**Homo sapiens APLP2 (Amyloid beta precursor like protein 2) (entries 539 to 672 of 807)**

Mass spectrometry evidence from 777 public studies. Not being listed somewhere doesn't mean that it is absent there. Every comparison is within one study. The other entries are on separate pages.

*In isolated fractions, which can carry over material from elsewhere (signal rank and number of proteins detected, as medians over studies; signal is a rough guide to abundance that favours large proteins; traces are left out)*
* fibroblasts, organelles (Homo sapiens with Murine respirovirus) | rank 1500 of 6700 (1 study)
* fibroblasts, organelles | rank 1500 of 6700 (1 study)
* metastatic melanoma tissue, extracellular vesicles | rank 1600 of 6000 (1 study)
* engineered vascular tissue, soluble extract | rank 1900 of 8100 (1 study)

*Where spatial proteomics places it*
* endoplasmic reticulum (UniProt gives cell membrane and nucleus) | MRC-5 cells, A549 cells

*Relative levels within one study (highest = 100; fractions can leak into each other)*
* pancreas cancer cell lines 100, prostate cancer cell lines 86, liver cancer cell lines 60, pleura cancer cell lines 60, down to haematopoietic and lymphoid cancer cell lines 22
* BT-549 cells 100, HCC1569 cells 75, HCC1937 cells 48, HCC70 cells 38, down to LCC2 cells 25
* BT-549 cells 100, MDA-MB-231 cells 61, HCC2157 cells 48, HCC1937 cells 46, down to MDA-MB-453 cells 32
* HT-29 cells 100, induced pluripotent stem cells 66, RKO cells 38
* ME-1 cells 100, MM1 cells 78, MM6 cells 78, OCI-AML5 cells 75, down to RS4;11 cells 7
* SK-MEL-3 cells 100, SK-MEL-1 cells 20, RPMI-7951 cells 20, SH-4 cells 18, down to A375 cells 7
* KARPAS-45 cells 100, ALL-SIL cells 82, CCRF-HSB-2 cells 64, HPB-ALL cells 50, down to MHH-CALL-4 cells 15
* COR-L24 cells 100, SU.86.86 cells 40, TT cells 16, KYSE-270 cells 11
* Caco-2 cells membranes 100, SK-BR-3 cells membranes 5, PNT2 cells membranes 4
* HEK293T cells 100, CAL-33 cells 92, SK-N-AS cells 23, Jurkat cells 9
* RPE1 cells 100, HEK293T cells 53, U2OS cells 48, HCT116 cells 42
* PLC/PRF/5 cells 100, HepG2 cells 94, Huh7 cells 93, HuH-6 cells 66, down to PH5CH hepatocytes 12
* NCI-H2030 cells 100, NCI-H1975 cells 61, A431 cells 56, BLM cells 50, down to SK-MEL-147 cells 11
* pancreatic cancer cell lines culture medium 100, colorectal cancer cell lines culture medium 60, lung cancer cell lines culture medium 57, cancer-associated fibroblasts culture medium 53
* AsPC-1 cells 100, HPAC cells 55, Panc 10.05 cells 55, PANC-1 cells 42, down to MIA PaCa-2 cells 25
* PLC/PRF/5 cells 100, HepG2 cells 94, Huh7 cells 93, Huh-6 cells 65, down to PH5CH-LTm cells 8
* NCI-H1437 cells culture medium 100, NCI-H1975 cells culture medium 66, NCI-H23 cells culture medium 13
* NOMO-1 cells 100, MOLM-16 cells 41, K562 cells 19
* fractions of HEK293T cells: REEP5-positive ER membrane vesicles 100, microsomes 19, whole 5
* fractions of HEK293T cells: SEC61b-positive ER membrane vesicles 100, microsomes 31, whole 16
* fractions of aorta: anion exchange late peak 100, heparin cation exchange peak 38, whole extract 17
* fractions of MDA-MB-231 cells: large extracellular vesicles 100, blebbisomes 7, motile vesicles 4, small extracellular vesicles 3

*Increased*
* long-term zinc treatment vs untreated, in human 22Rv1 prostate cancer cells: 9.8-fold (n=3)
* gemcitabine plus JNK-IN-8 vs gemcitabine alone, in human A375 melanoma cells: 2.6-fold (n=3)
* doxycycline-induced EWSR1-FLI1 knockdown vs untreated, in human A673 Ewing sarcoma cells with doxycycline-inducible EWSR1-FLI1 shRNA: 1.6-fold (n=3)
* osteogenic induction for 14 days vs growth medium (day 0), mock control cells, in human ASC/TERT1 adipose-derived mesenchymal stem cells carrying an empty vector: 2.9-fold (n=3)
* BT-549 triple-negative breast cancer cells vs non-tumorigenic MCF-10A cells, in human BT-549 breast cancer cells vs human MCF-10A breast epithelial cells: 7.4-fold (n=9)
* hESC-macrophage engraftment vs no macrophages, day 3, in engineered cardiac microtissues from human embryonic stem cell-derived cardiomyocytes and fibroblasts: 1.5-fold (n=7)
* 3 µM Compound X (18 h) vs DMSO vehicle, in primary human intrahepatic cholangiocytes grown in culture: 2.4-fold (n=3)
* microsatellite stable colorectal cancer vs healthy colon, in newly synthesized secreted proteins in culture medium of patient-derived colon organoids: 7.2-fold (n=3)
* 1% O2 vs 20% O2 for 7 days, in primary human coronary artery endothelial cells cultured for 7 days: 5.2-fold (n=5)
* Torin plus ATR inhibitor vs Torin alone, in cultured human cells (FamC set): 2.5-fold (n=4)
* Torin plus ATR inhibitor vs Torin alone, in cultured human cells (FamB set): 3-fold (n=4)
* STM METTL3 inhibitor vs DMSO, in cultured human cells: 1.4-fold (n=4)
* conversion into adipocyte-like cells vs non-converted fibroblasts, in normal human dermal fibroblasts cultured in vitro: 2.7-fold (n=6)
* 3D bioreactor vs 2D plate culture, supermeres, in conditioned medium of human DiFi colorectal cancer cells: 2.6-fold (n=3)
* doxycycline-induced EWSR1-FLI1 knockdown vs untreated, in human EW-1 Ewing sarcoma cells with doxycycline-inducible EWSR1-FLI1 shRNA: 2-fold (n=3)
* doxycycline-induced EWSR1-FLI1 knockdown vs untreated, in human EW-7 Ewing sarcoma cells with doxycycline-inducible EWSR1-FLI1 shRNA: 2.8-fold (n=3)
* neoplastic parenchyma vs histologically healthy acinar parenchyma, in microdissected parenchymal regions of pancreas from pancreatic ductal adenocarcinoma patients: 4-fold (n=9)
* 10 uM niclosamide vs DMSO, in human foreskin fibroblasts (HFF): 17-fold (n=3, technical repeats)
* YRDC knockdown vs control knockdown, both in high threonine medium, in human GSC456 glioblastoma stem cells: 1.5-fold (n=4)
* V8 protease (24 h) vs vehicle control, in culture medium of human HaCaT keratinocytes: 2.2-fold (n=5)
* chloroquine vs untreated, in human Hap1 cells: 15-fold (n=2)
* chloroquine vs untreated, both DDI2 knockout, in human Hap1 cells: 10-fold (n=2)
* ferric ammonium citrate vs vehicle, in human HEK-293 cells: 2.6-fold (n=3)
* alternative oxidase expression vs none, in COX6B1 knockout cells, in human HEK293 cells: 2.8-fold (n=3, technical repeats)
* AOX expression in COX6B1 knockout vs COX6B1 knockout, in human HEK293 cells: 2.6-fold (n=3)
* chronic heat stress 39 °C for 1 day vs 37 °C, wild type, in human HEK293T cells: 1.9-fold (n=3)
* chronic heat stress 39 °C for 4 days vs 37 °C, wild type, in human HEK293T cells: 2-fold (n=3)
* chronic heat stress 39 °C for 1 day vs 37 °C, Hsp90α knockout, in human HEK293T cells: 1.5-fold (n=3)
* chronic heat stress 39 °C for 4 days vs 37 °C, Hsp90α knockout, in human HEK293T cells: 1.7-fold (n=3)
* cPDS vs untreated, in human HEK293T cells: 4.2-fold (n=5)
* MG132 vs DMSO in complete medium, in human HEK293T cells: 5.6-fold (n=4)
* MG132 vs DMSO in cysteine-free medium, in human HEK293T cells: 6.1-fold (n=4)
* LYSET knockout vs wild type, in lysosomes purified from human HEK293T cells: 6-fold (n=3)
* HCMV infection (48 h) vs mock, in wild-type cells, in human HFF-1 foreskin fibroblasts: 1.7-fold (n=4)
* HCMV infection (72 h) vs mock, in wild-type cells, in human HFF-1 foreskin fibroblasts: 2.2-fold (n=4)
* HCMV infection (48 h) vs mock, in ZAP knockout cells, in human HFF-1 foreskin fibroblasts: 1.5-fold (n=4)
* HCMV infection (72 h) vs mock, in ZAP knockout cells, in human HFF-1 foreskin fibroblasts: 1.5-fold (n=4)
* MG132 (from 2 h after infection) vs no MG132, in vaccinia virus infection at 12 h, in human HFFF-TERT fibroblasts: 4.7-fold (n=3)
* RSL3 vs vehicle (DMSO), in human HT-1080 fibrosarcoma cells: 1.6-fold (n=3)
* PSTK knockout vs wild type, both treated with BSO, in human HT-1080 cells: 1.6-fold (n=5)
* 25 µM mitragynine (24 h) vs DMSO vehicle, in human HT-29 colorectal adenocarcinoma cells: 1.5-fold (n=5)
* 50 µM mitragynine (24 h) vs DMSO vehicle, in human HT-29 colorectal adenocarcinoma cells: 2.5-fold (n=5)
* 1 mM FAC vs untreated, in human Huh7 hepatoma cells: 1.9-fold (n=4)
* 10 mM FAC vs untreated, in human Huh7 hepatoma cells: 4.2-fold (n=4)
* 1 mM FAC with copper vs untreated, in human Huh7 hepatoma cells: 2.3-fold (n=4)
* 10 mM FAC with copper vs untreated, in human Huh7 hepatoma cells: 3.5-fold (n=4)
* Ngn2-induced neurons (18 days) vs hiPSCs, in human hiPSC-derived Ngn2-induced neurons vs human hiPSCs: 2.1-fold (n=2)
* 9 days of differentiation vs undifferentiated iPSCs, in human iPSC-derived NGN2-induced glial-free excitatory neurons (igNeurons) differentiated from iPSCs: 2.9-fold (n=3)
* day 40 neurons vs undifferentiated iPSCs, in human iPSC-derived NGN2-induced glial-free excitatory neurons (igNeurons) differentiated from iPSCs: 4.5-fold (n=3)
* JC polyomavirus infection (day 14) vs mock infection, in small extracellular vesicles from the supernatant of human iPSC-derived astrocytes: 1.9-fold (n=4)
* JC polyomavirus infection (day 21) vs mock infection, in small extracellular vesicles from the supernatant of human iPSC-derived astrocytes: 1.9-fold (n=4)
* HTT antisense oligonucleotide vs non-targeting control antisense oligonucleotide, in human iPSC-derived cortical neurons: 2.6-fold (n=5)
* day 21 of neuronal differentiation vs undifferentiated iPSCs, in human KOLF2.1J iPSCs differentiated into neurons in culture: 1.7-fold (n=5)
* day 28 of neuronal differentiation vs undifferentiated iPSCs, in human KOLF2.1J iPSCs differentiated into neurons in culture: 1.9-fold (n=5)
* day 4 of differentiation vs day 0 iPSCs, in human Ff-I01 iPSCs differentiated into hepatocyte-like cells in 2D culture: 1.6-fold (n=2)
* day 7 of differentiation vs day 0 iPSCs, in human Ff-I01 iPSCs differentiated into hepatocyte-like cells in 2D culture: 2.6-fold (n=3)
* day 9 of differentiation vs day 0 iPSCs, in human Ff-I01 iPSCs differentiated into hepatocyte-like cells in 2D culture: 3.6-fold (n=3)
* day 11 of differentiation vs day 0 iPSCs, in human Ff-I01 iPSCs differentiated into hepatocyte-like cells in 2D culture: 5.7-fold (n=3); this study has 3 more such comparisons
* pitavastatin (24 h) vs DMSO, in BRAF-inhibitor resistant cells, in human K029A melanoma cells: 2.6-fold (n=3)
* chronic BRAF-inhibitor resistant vs parental, both DMSO-treated, in human K029A melanoma cells: 2-fold (n=3)
* pitavastatin (24 h) vs DMSO, in LacZ-expressing cells, in chronically BRAF-inhibitor adapted human K029A melanoma cells: 1.6-fold (n=3)
* CDS2 knockout vs control sgRNA, in human K562 leukemia cells: 3.1-fold (n=4)
* ATP6V1E1 knockdown vs non-targeting control, in lysosomes isolated by Lyso-IP from human K562 CRISPRi cells (total lysosomal extract): 8.7-fold (n=3)
* hepatocellular carcinoma tumor vs adjacent non-tumor tissue, in liver tissue from patients with hepatocellular carcinoma: 2.6-fold (n=124)
* hepatocellular carcinoma tumor vs matched adjacent non-tumor tissue, in liver tissue of hepatocellular carcinoma patients: 3.7-fold (n=8)
* MALAT1 knockdown vs negative control, in human LM3 hepatocellular carcinoma cells: 1.6-fold (n=3)
* 10 nM R1881 vs ethanol vehicle, in human LNCaP cells grown in charcoal-stripped serum medium: 1.6-fold (n=3)
* CL1-5 cell line vs CL1-0 cell line, in membrane proteins from human lung adenocarcinoma cell lines: 3-fold (n=3)
* FGF2 (24 h) vs control, in human MCF-7 breast cancer cells: 1.6-fold (n=3)
* co-culture with neural progenitor cells vs spheroids alone, in human MCF-7 breast cancer cells FACS-sorted from 3D spheroids: 1.4-fold (n=4)
* cisplatin-resistant vs cisplatin-sensitive, in human MDA-MB-231 triple-negative breast cancer cells: 2.2-fold (n=3)
* cisplatin-resistant vs cisplatin-sensitive, in human MDA-MB-231 triple-negative breast cancer cells: 2.5-fold (n=3)
* palbociclib (7 days) vs DMSO, in serum-containing medium, in human MDA-MB-231 breast cancer cells: 2.6-fold (n=2)
* palbociclib (7 days) vs DMSO, serum-free medium for the last 24 h, in human MDA-MB-231 breast cancer cells: 1.4-fold (n=3)
* MDA-MB-231 triple-negative breast cancer cells vs non-tumorigenic MCF-10A cells, in human MDA-MB-231 breast cancer cells vs human MCF-10A breast epithelial cells: 8.8-fold (n=9)
* radioresistant vs parental (radiosensitive), in human MDA-MB-231 triple-negative breast cancer cells: 1.7-fold (n=3)
* JPH203 plus MK-2206 vs JPH203 alone, in human MIA PaCa-2 pancreatic cancer cells: 1.9-fold (n=3)
* hydroxychloroquine vs water control, in human MIA PaCa-2 pancreatic cancer cells: 2.3-fold (n=3)
* CAF-induced MDSC vs immature dendritic cells, in monocyte-derived myeloid cells from healthy human blood donors: 2-fold (n=3)
* HPV8-E7 wild type vs empty vector, in culture supernatant of human N/TERT keratinocytes grown on fibronectin: 1.6-fold (n=6)
* EZH2 inhibitor vs DMSO, in human OCI-Ly18 diffuse large B cell lymphoma cells: 2.2-fold (n=4)
* EZH2 inhibitor vs DMSO, in human OCI-Ly7 diffuse large B cell lymphoma cells: 1.7-fold (n=4)
* EZH2 inhibitor vs DMSO, in human OCI-Ly8 diffuse large B cell lymphoma cells: 2.4-fold (n=4)
* DOT1L inhibitor plus EZH2 inhibitor vs DMSO, in human OCI-Ly8 diffuse large B cell lymphoma cells: 2.5-fold (n=4)
* doxycycline-induced CDS2 knockout vs DMSO vehicle, in human OMM2.5 uveal melanoma cells expressing Cas9 with a doxycycline-inducible CDS2 sgRNA: 1.3-fold (n=3)
* PC3 prostate cancer cells vs benign RWPE-1 cells, both in MEM, in human PC3 prostate cancer cells vs human RWPE-1 benign prostate epithelial cells: 2.1-fold (n=3)
* compound T (48 h) vs DMSO, in human PC3 cells: 1.7-fold (n=3)
* day 18 vs day 0 of neuronal induction, 2D culture, in human ReNcell neural stem cells differentiated into neurons: 1.4-fold (n=2)
* BCH-HSP-C01 vs DMSO vehicle, in AP4B1 wild type cells, in retinoic acid-differentiated human SH-SY5Y neuroblastoma cells: 1.7-fold (n=6)
* BCH-HSP-C01 vs DMSO vehicle, in AP4B1 knockout cells, in retinoic acid-differentiated human SH-SY5Y neuroblastoma cells: 1.8-fold (n=6)
* differentiated vs undifferentiated, wild type, in human SH-SY5Y neuroblastoma cells: 1.8-fold (n=3)
* FT671 vs DMSO, undifferentiated, in human SH-SY5Y neuroblastoma cells: 2.4-fold (n=3)
* differentiation for 10 days vs undifferentiated, wild type, in human SH-SY5Y neuroblastoma cells: 1.9-fold (n=3)
* 3D culture vs 2D culture, in human SK-HEP-1 hepatocellular carcinoma cells: 2.5-fold (n=4)
* CDS2 knockout vs control sgRNA, in human SK-MEL-2 melanoma cells: 2-fold (n=4)
* EZH2 inhibitor vs DMSO, in human SU-DHL-6 diffuse large B cell lymphoma cells: 2-fold (n=4)
* DOT1L inhibitor plus EZH2 inhibitor vs DMSO, in human SU-DHL-6 diffuse large B cell lymphoma cells: 1.7-fold (n=4)
* tRNALeu(TAA) transfection vs no tRNA, both with 100 nM camptothecin, in human TOV-112D ovarian cancer cells treated with transfection reagent: 2-fold (n=3)
* chloroquine vs untreated, in small extracellular vesicles from human triple-negative breast cancer cells: 2.1-fold (n=3)
* chloroquine vs untreated, both in MAP1LC3B knockout, in small extracellular vesicles from human triple-negative breast cancer cells: 2.5-fold (n=2)
* TBXT-inhibiting DARPin D4 vs control DARPin E3_5, both with non-targeting sgRNA, in human UM-Chor1 chordoma cells expressing Cas9: 4.1-fold (n=3)
* reconditioning with whole blood vs decellularized, in tissue-engineered human veins: 1.5-fold (n=15)
* 100 mM ethanol for 48 h vs untreated, in human VL-17A cells (HepG2 derivative overexpressing alcohol dehydrogenase and CYP2E1): 1.5-fold (n=5)
* GRASP55 knockout vs wild type, in secreted proteins in culture medium of human WI-26 fibroblasts: 1.7-fold (n=4)

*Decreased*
* A. baumannii outer membrane vesicles (100 μg/ml, 3 h) vs PBS, in human A549 lung epithelial cells: 4.5-fold (n=5)
* influenza A virus infection (18 h) vs mock, in human A549 cells: 2.5-fold (n=3)
* SARS-CoV-2 infection (24 h) vs uninfected, in human A549-ACE2 cells: 2.5-fold (n=2)